**A0A0D9SC47, Calponin, Chlorocebus sabaeus**

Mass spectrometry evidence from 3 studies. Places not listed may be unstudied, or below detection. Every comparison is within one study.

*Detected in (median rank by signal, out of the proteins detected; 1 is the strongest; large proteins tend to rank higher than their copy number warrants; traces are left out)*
- COS-7 cells [rank 720 of 7900 (1 study)]
- Vero E6 cells (Chlorocebus sabaeus with Severe acute respiratory syndrome coronavirus 2) [rank 2300 of 5200 (2 studies, 500 to 4000)]
- Vero E6 cells [rank 4000 of 6100 (1 study)]